## NADH dehydrogenase [ubiquinone] 1 alpha subcomplex subunit 12 (VIT_16s0039g02180), Vitis vinifera

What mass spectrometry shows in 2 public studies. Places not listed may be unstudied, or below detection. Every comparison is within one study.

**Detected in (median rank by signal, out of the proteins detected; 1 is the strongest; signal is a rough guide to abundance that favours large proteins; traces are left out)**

• leaf petiole; no. 430 of 3900 (1 study)
• leaf petiole (Vitis vinifera with Grapevine red blotch virus); no. 500 of 4000 (1 study)
• berry skin (Vitis vinifera with Vitis berlandieri with Vitis riparia); no. 580 of 1000 (1 study)
• berry skin; no. 600 of 940 (1 study)
• leaf; no. 1400 of 2900 (1 study)
• leaf (Vitis vinifera with Grapevine red blotch virus); no. 1500 of 3000 (1 study)